Pseudomonas putida PP_0657 (Amino acid ABC transporter, periplasmic amino acid-binding protein)

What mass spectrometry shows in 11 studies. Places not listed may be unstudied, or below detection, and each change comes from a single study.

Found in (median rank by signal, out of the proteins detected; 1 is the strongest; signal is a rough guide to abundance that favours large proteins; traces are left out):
  cultured cells | #1000 of 2100 (10 studies, middle half 950 to 1400)

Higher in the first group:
  CRISPRi PP_0368+PP_0528+PP_0812 vs control strain, in Pseudomonas putida KT2440 CRISPRi strains engineered for isoprenol production: 3.3x (n=3)
  CRISPRi PP_0368+PP_0751+PP_0813 vs control strain, in Pseudomonas putida KT2440 CRISPRi strains engineered for isoprenol production: 3.2x (n=3)
  CRISPRi PP_0813+PP_0814+PP_0815 vs control strain, in Pseudomonas putida KT2440 CRISPRi strains engineered for isoprenol production: 3x (n=3)
  CRISPRi PP_0814+PP_0815+PP_1506 vs control strain, in Pseudomonas putida KT2440 CRISPRi strains engineered for isoprenol production: 4.3x (n=3)
  0.2 mM NaF vs no NaF in crcB deletion, in Pseudomonas putida KT2440 cells in early exponential growth: 2x (n=3)
  0.5 uM PQQ vs DMSO, start-phase culture, in Pseudomonas putida KT2440 cells: 1.9x (n=4)
  50 uM PQQ vs DMSO, start-phase culture, in Pseudomonas putida KT2440 cells: 1.6x (n=4)

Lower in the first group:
  48 h vs 8 h in deepwell plates, in Pseudomonas putida KT2440 engineered strain 2595: 2x (n=3)
  48 h vs 8 h in tubes, in Pseudomonas putida KT2440 engineered strain 2595: 3.8x (n=3)